**Mus musculus N(6)-adenine-specific methyltransferase METTL4 (Mettl4) [Q3U034]**

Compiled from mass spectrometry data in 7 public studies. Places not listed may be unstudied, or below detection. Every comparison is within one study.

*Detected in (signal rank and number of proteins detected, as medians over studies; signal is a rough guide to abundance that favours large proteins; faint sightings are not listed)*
- B cells | rank 4500 of 7500 (1 study)
- somites | rank 4700 of 7500 (1 study)
- IMG microglial cells | rank 5000 of 8300 (1 study)
- anterior presomitic mesoderm | rank 4900 of 7500 (1 study)
- posterior presomitic mesoderm | rank 4900 of 7400 (1 study)

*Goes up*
- activated vs naive — primary B cells from mouse lymph nodes — quantified only in Activated control (n=3)
- CD3/CD28 stimulation for 48 h vs not stimulated, Foxk1 knockout — CD8+ T cells from wild-type mice — 2.1× (n=4)
- 72 h of epiblast-like cell induction vs untreated — mouse embryonic stem cells (E14TG2a) differentiated towards epiblast-like cells — 2.8× (n=4)

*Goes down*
- Compound 27 Elovl1 inhibitor (5 days) vs vehicle — cytoplasmic fraction of bone marrow cells from INR leukemic mice co-cultured with bone marrow endothelial cells — 1.8× (n=3)